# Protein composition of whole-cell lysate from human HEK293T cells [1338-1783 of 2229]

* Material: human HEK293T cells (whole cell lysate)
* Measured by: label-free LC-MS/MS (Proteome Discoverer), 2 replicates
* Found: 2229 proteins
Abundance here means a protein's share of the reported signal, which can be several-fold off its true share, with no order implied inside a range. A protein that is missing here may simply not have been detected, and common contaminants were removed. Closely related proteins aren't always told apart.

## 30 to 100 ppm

| id | protein id |
| --- | --- |
| A0A384MTZ1 | A0A384MTZ1 |
| A0A3B3ISG8 | A0A3B3ISG8 |
| A8K4K9 | A8K4K9 |
| A8K5Y7 | A8K5Y7 |
| A8K818 | A8K818 |
| A8K8K1 | A8K8K1 |
| A8K9E1 | A8K9E1 |
| ABRACL | Q9P1F3 |
| ACAD11 | Q709F0 |
| AIP | A5JGZ4 |
| AK1 | Q5T9B7 |
| ANKHD1 | Q8IWZ3 |
| AP2B1 | A0A140VJE8 |
| ATP6V1E1 | P36543 |
| B2R679 | B2R679 |
| B2R6R6 | B2R6R6 |
| B2RBD5 | B2RBD5 |
| B3KN28 | B3KN28 |
| B3KN29 | B3KN29 |
| B3KPM8 | B3KPM8 |
| B3KRJ9 | B3KRJ9 |
| B4DUP2 | B4DUP2 |
| B4DUT2 | B4DUT2 |
| B7Z6F7 | B7Z6F7 |
| B7Z6L9 | B7Z6L9 |
| B7Z6M0 | B7Z6M0 |
| BAZ1B | Q9UIG0 |
| BLVRB | P30043 |
| CD276 | Q5ZPR3 |
| CHORDC1 | A0A024R394 |
| CIRBP | Q14011 |
| CLINT1 | A0A0S2Z5H3 |
| CLPP | Q16740 |
| CLTB | P09497 |
| CNDP2 | Q96KP4 |
| COPS3 | Q9UNS2 |
| CORO7/CORO7-PAM16 | A0A0A6YYL4 |
| CTCF | P49711 |
| DBN1 | A0A2Z6ATB6 |
| DCTN4 | Q9UJW0 |
| DDX20 | Q8IYV2 |
| DHRS4 | Q9BTZ2 |
| DICER1 | Q9UPY3 |
| DRAP1 | C9JCC6 |
| DSTN | P60981 |
| EBP | Q15125 |
| EIF2B3 | Q9NR50 |
| EIF4A2 | Q14240 |
| FLOT1 | O75955 |
| GRPEL1 | Q9HAV7 |
| GSTK1 | Q9Y2Q3 |
| GTF3C4 | Q9UKN8 |
| GTF3C5 | Q9Y5Q8 |
| GUK1 | B1ANH3 |
| H1-2 | P16403 |
| HEATR3 | Q7Z4Q2 |
| HSPBP1 | Q9NZL4 |
| IFT27 | Q9BW83 |
| IPO9 | Q96P70 |
| JUP | A0A024R1X8 |
| KGD4 | P82909 |
| KPNA4 | O00629 |
| LARS2 | Q15031 |
| LIN28B | A0A1B0GVD3 |
| LSM6 | P62312 |
| MAGOHB | Q96A72 |
| MCTS1 | Q9ULC4 |
| MRE11 | P49959 |
| MRPL13 | Q9BYD1 |
| MRPS18A | Q9NVS2 |
| MRPS34 | C9JJ19 |
| MTARC1 | Q5VT66 |
| MYEF2 | A0A0A0MR39 |
| NCBP1 | Q09161 |
| NEDD8 | Q15843 |
| NOL9 | Q5SY16 |
| OXCT1 | P55809 |
| PALS2 | Q9NZW5 |
| PI4K2A | Q9BTU6 |
| PPAN-P2RY11 | A0A0B4J1V8 |
| PPP6C | O00743 |
| PRCC | Q92733 |
| PURA | Q00577 |
| PUS1 | Q9Y606 |
| PUS7 | B3KRB2 |
| Q59ED7 | Q59ED7 |
| RAB8A | P61006 |
| RAP1GDS1 | B3KNU0 |
| RPL22L1 | H0Y8C2 |
| RPP30 | P78346 |
| SLC25A11 | Q02978 |
| SLTM | A0A024R5X3 |
| SMARCB1 | G5E975 |
| SMCHD1 | A6NHR9 |
| SPCS2 | E9PI68 |
| SRPK1 | Q96SB4 |
| STX4 | Q12846 |
| SURF4 | O15260 |
| SYNCRIP | O60506 |
| TIGAR | Q9NQ88 |
| TRIP12 | Q14669 |
| TUBB6 | Q9BUF5 |
| TWF2 | Q6IBS0 |
| UBA5 | Q9GZZ9 |
| USP39 | Q53GS9 |
| UTP14A | Q9BVJ6 |
| WDR12 | Q9GZL7 |
| ZNF207 | X6R4W8 |
| ZRANB2 | O95218 |

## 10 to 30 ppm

| id | protein id |
| --- | --- |
| A0A1W2PNV4 | A0A1W2PNV4 |
| A0A384NL45 | A0A384NL45 |
| A8K2G0 | A8K2G0 |
| A8K3Z5 | A8K3Z5 |
| A8K4T8 | A8K4T8 |
| A8K4Z6 | A8K4Z6 |
| A8K6F0 | A8K6F0 |
| A8K6S3 | A8K6S3 |
| A8K800 | A8K800 |
| A8K8L2 | A8K8L2 |
| A8K9B2 | A8K9B2 |
| ACT | Q562L3 |
| ADPGK | Q9BRR6 |
| ADRM1 | Q16186 |
| AGO2 | Q9UKV8 |
| ALCAM | Q13740 |
| ALDH6A1 | Q02252 |
| ALKBH5 | Q6P6C2 |
| AMPD2 | B2RB47 |
| ANXA4 | P09525 |
| AP1S2 | A0A024RBX8 |
| AP2A1 | O95782 |
| AP2M1 | B4DNB9 |
| AP3D1 | O14617 |
| AP3M1 | Q9Y2T2 |
| APOA1BP | B4DP80 |
| ARF3 | P61204 |
| ARID3B | Q8IVW6 |
| ARL2 | P36404 |
| ASCC2 | Q9H1I8 |
| ASCC3 | Q8N3C0 |
| ATP2B1 | P20020 |
| ATP6V0A1 | Q5CZH6 |
| ATP6V1G1 | O75348 |
| B2R4Q7 | B2R4Q7 |
| B2R6A9 | B2R6A9 |
| B2R7R5 | B2R7R5 |
| B2R7X3 | B2R7X3 |
| B2RD79 | B2RD79 |
| B2RE59 | B2RE59 |
| B3KM47 | B3KM47 |
| B3KQ09 | B3KQ09 |
| B3KQB4 | B3KQB4 |
| B3KQQ3 | B3KQQ3 |
| B3KXW5 | B3KXW5 |
| B4DDR7 | B4DDR7 |
| B4DL07 | B4DL07 |
| B4DM08 | B4DM08 |
| B4DS14 | B4DS14 |
| B4DS79 | B4DS79 |
| B4DYZ7 | B4DYZ7 |
| B4E1J8 | B4E1J8 |
| B4E284 | B4E284 |
| B7Z213 | B7Z213 |
| BANF1 | O75531 |
| BCAS2 | O75934 |
| BCS1L | A8JZZ8 |
| BMS1 | Q14692 |
| C8orf33 | A0A3B3IT54 |
| CAMK2B | Q13554 |
| CARM1 | Q86X55 |
| CARS1 | P49589 |
| CBX1 | P83916 |
| CBX5 | P45973 |
| CD2BP2 | O95400 |
| CDC73 | Q6P1J9 |
| CDH2 | P19022 |
| CDK11B | P21127 |
| CDK2 | G3V5T9 |
| CDK5 | Q00535 |
| CEBPZ | Q03701 |
| CHD1L | Q86WJ1 |
| CISD2 | Q8N5K1 |
| CIZ1 | F5H2X7 |
| CLCN3 | P51790 |
| CLPB | H0YGM0 |
| CLTA | P09496 |
| CNOT2 | B2RDX7 |
| COMMD2 | Q86X83 |
| COPS5 | Q92905 |
| CPD | O75976 |
| CRK | P46108 |
| CTBP1 | Q13363 |
| CUL3 | Q13618 |
| CUTC | Q9NTM9 |
| CWF19L1 | Q69YN2 |
| CYB5A | P00167 |
| D7RF68 | D7RF68 |
| DAXX | B4E1C1 |
| DBNL | Q9UJU6 |
| DBR1 | Q9UK59 |
| DCTN3 | O75935 |
| DDRGK1 | Q96HY6 |
| DDX42 | Q86XP3 |
| DERA | Q9Y315 |
| DHFR | A0A024RAQ3 |
| DIAPH1 | A0A0G2JH68 |
| DIMT1 | A8K9K8 |
| DKFZp686E1899 | Q5HYL6 |
| DNAAF5 | Q86Y56 |
| DNAJB1 | P25685 |
| DNAJC2 | Q99543 |
| DNMT1 | A0A024R7E3 |
| DNPEP | B7Z7F0 |
| DOCK7 | Q96N67 |
| DPF2 | J3KMZ8 |
| DPM1 | H0Y368 |
| DPYSL2 | A0A1C7CYX9 |
| EBNA1BP2 | H7C2Q8 |
| EDC3 | Q96F86 |
| EIF2AK2 | P19525 |
| EIF3J | O75822 |
| ELP3 | Q9H9T3 |
| ENO2 | P09104 |
| ERI1 | Q8IV48 |
| ERO1A | Q96HE7 |
| ESYT2 | A0A087WXU3 |
| FAHD1 | Q6P587 |
| FAHD2A | Q96GK7 |
| FANCD2 | Q9BXW9 |
| FECH | P22830 |
| FKBP10 | Q658U4 |
| FLJ20643 | A0A024QZE9 |
| G3BP2 | Q9UN86 |
| GATAD2A | A0A024R7M6 |
| GID8 | Q9NWU2 |
| GLDC | P23378 |
| GMPR2 | H0YNJ6 |
| GNAI2 | P04899 |
| GNAI3 | P08754 |
| GNL2 | Q13823 |
| GNPDA1 | D6RFF8 |
| GNPNAT1 | Q96EK6 |
| GPKOW | Q92917 |
| GTF3C2 | Q8WUA4 |
| GTF3C3 | Q9Y5Q9 |
| GTPBP1 | O00178 |
| hCG_2002731 | A0A024QZR3 |
| hCG_2004001 | D6W648 |
| hCG_2043426 | F6QDS0 |
| HDAC1 | B5BU61 |
| HDGFL2 | Q7Z4V5 |
| HEATR1 | B2RWN5 |
| HEXB | P07686 |
| HGH1 | Q9BTY7 |
| HIBCH | Q6NVY1 |
| HMOX2 | A0A087WT44 |
| HNRNPL | A0A3B3ITJ4 |
| HSPE1-MOB4 | S4R3N1 |
| IDE | A0A3B3ISG5 |
| ILVBL | A1L0T0 |
| IPO8 | O15397 |
| ISYNA1 | Q9NPH2 |
| KRR1 | Q13601 |
| KRT8 | P05787 |
| LAMTOR2 | Q9Y2Q5 |
| LIG3 | P49916 |
| LLGL1 | Q15334 |
| LNPK | Q9C0E8 |
| LOC392793 | A4D1M6 |
| LPCAT1 | Q8NF37 |
| LRBA | P50851 |
| LRWD1 | Q9UFC0 |
| LUC7L | Q9NQ29 |
| LUC7L3 | J3KPP4 |
| LYPLAL1 | Q5VWZ2 |
| MAP2K1 | Q02750 |
| MAPK3 | P27361 |
| MCMBP | Q9BTE3 |
| MGME1 | Q9BQP7 |
| MKRN2 | Q9H000 |
| MMS19 | Q96T76 |
| MPG | P29372 |
| MPST | P25325 |
| MRPL37 | H0Y4J2 |
| MRPL38 | Q96DV4 |
| MRPL4 | Q9BYD3 |
| MRPL46 | Q9H2W6 |
| MRPS35 | P82673 |
| MRPS9 | P82933 |
| MSI1 | O43347 |
| MTA1 | Q13330 |
| MTOR | P42345 |
| MTPN | P58546 |
| MYCBP2 | O75592 |
| MYO1C | O00159 |
| NAPA | P54920 |
| NCAPD3 | P42695 |
| NEK9 | A0A024R6D1 |
| NELFB | Q8WX92 |
| NHLRC2 | Q8NBF2 |
| NIT2 | Q9NQR4 |
| NOC4L | Q9BVI4 |
| NOP16 | Q9Y3C1 |
| NOP9 | Q86U38 |
| NSFL1C | Q53FE8 |
| NUP153 | A0A024QZW7 |
| NUP160 | Q12769 |
| NUP214 | A0A024R8B6 |
| NUP88 | Q99567 |
| NXF1 | Q9UBU9 |
| ORC2 | Q13416 |
| OSBPL9 | B1AKJ6 |
| P3H1 | Q32P28 |
| PAAF1 | F5H0C4 |
| PAPSS1 | O43252 |
| PARG | Q0MQR4 |
| PBDC1 | Q9BVG4 |
| PDHA2 | P29803 |
| PEF1 | Q9UBV8 |
| PEX11B | O96011 |
| PGM1 | P36871 |
| PGP | A6NDG6 |
| PHIP | Q8WWQ0 |
| PKN2 | Q16513 |
| PLEC | Q15149 |
| POLA2 | Q14181 |
| POLR1A | B7ZKR9 |
| POLR2H | P52434 |
| POLR3A | O14802 |
| POTEJ | P0CG39 |
| PPIG | Q13427 |
| PPP1R7 | Q15435 |
| PPP2R5C | H0YJ75 |
| PRC1 | A0A024RC67 |
| PRMT3 | Q8WUV3 |
| PROSC | D3DSW3 |
| PRPF38A | Q8NAV1 |
| PRPSAP1 | Q14558 |
| PSMB7 | Q6IBT1 |
| PWP1 | Q13610 |
| PXMP2 | Q9NR77 |
| PYM1 | Q9BRP8 |
| Q6ZMY0 | Q6ZMY0 |
| Q6ZP37 | Q6ZP37 |
| Q9Y4A1 | Q9Y4A1 |
| QKI | Q96PU8 |
| QTRT2 | Q9H974 |
| RAB35 | Q15286 |
| RAB5A | P20339 |
| RAB5B | P61020 |
| RAB6A | A0A024R5H8 |
| RAD23B | P54727 |
| RAD50 | Q92878 |
| RALA | P11233 |
| RANBP9 | Q96S59 |
| RBM26 | Q5T8P6 |
| RBM42 | Q9BTD8 |
| RCL1 | Q9Y2P8 |
| RDH14 | Q9HBH5 |
| RDX | A0A2R8Y5S7 |
| RECQL4 | O94761 |
| RFC1 | P35251 |
| RHOT2 | Q8IXI1 |
| RPL36A | J3KQN4 |
| RPL37 | P61927 |
| RPP40 | O75818 |
| RRP15 | Q9Y3B9 |
| S100A11 | P31949 |
| SAFB2 | Q14151 |
| SARS2 | M0QWZ7 |
| SEC11A | P67812 |
| SEC24B | O95487 |
| SEC61A1 | B4DR61 |
| SELENOF | O60613 |
| SEPHS1 | P49903 |
| SEPTIN11 | D6RER5 |
| SERPINB6 | A0A087X1N8 |
| SGPL1 | O95470 |
| SH3BGRL3 | D3DPK5 |
| SH3GLB1 | A0A087WW40 |
| SIN3A | Q96ST3 |
| SKIC3 | Q6PGP7 |
| SLC4A1AP | Q9BWU0 |
| SNRPB2 | P08579 |
| SNX27 | Q96L92 |
| SNX3 | O60493 |
| SNX4 | O95219 |
| SPR | P35270 |
| SR-A1 | A0A024QZH6 |
| SRP54 | P61011 |
| STK26 | B4E0Y9 |
| STRBP | Q96SI9 |
| STT3B | Q8TCJ2 |
| STX7 | O15400 |
| STXBP3 | O00186 |
| SUGP2 | M0R2Z9 |
| SUMF2 | F8WA42 |
| TBC1D4 | O60343 |
| TERF2IP | Q9NYB0 |
| TEX10 | Q9NXF1 |
| TFCP2 | Q12800 |
| THOC5 | Q13769 |
| THYN1 | Q9P016 |
| TJP1 | G3V1L9 |
| TM9SF3 | Q9HD45 |
| TMA16 | H0Y9X1 |
| TMCO1 | Q9UM00 |
| TMED4 | Q7Z7H5 |
| TOE1 | Q96GM8 |
| TRIP13 | Q15645 |
| TRIP4 | Q15650 |
| TRIP6 | Q15654 |
| TRMT2A | F2Z2W7 |
| TSNAX | Q99598 |
| TTC4 | O95801 |
| TUBB4A | P04350 |
| TUBGCP6 | Q96RT7 |
| TXNDC12 | O95881 |
| UBE2I | B0QYN7 |
| UBE2V2 | Q15819 |
| UBQLN2 | Q9UHD9 |
| UHRF1 | A0A087WTW0 |
| UNC45A | A0A1W2PNX8 |
| UPF2 | Q9HAU5 |
| USP22 | Q9UPT9 |
| UTP15 | H0Y8P4 |
| VAMP3 | Q15836 |
| VAPA | Q9P0L0 |
| VASP | P50552 |
| VPS25 | Q9BRG1 |
| VPS26A | O75436 |
| WDR18 | Q9BV38 |
| WDR6 | A0A087X295 |
| WRNIP1 | Q96S55 |
| XAB2 | Q9HCS7 |
| XRN1 | Q8IZH2 |
| ZC3H15 | Q8WU90 |
| ZCCHC3 | Q9NUD5 |
| ZCCHC8 | Q6NZY4 |
| ZFP91 | Q96JP5 |
| ZNF22 | P17026 |
| ZNF384 | Q8TF68 |
| ZNF579 | Q8NAF0 |
| ZNF629 | Q9UEG4 |
| ZNF638 | Q14966 |
| ZNF787 | Q6DD87 |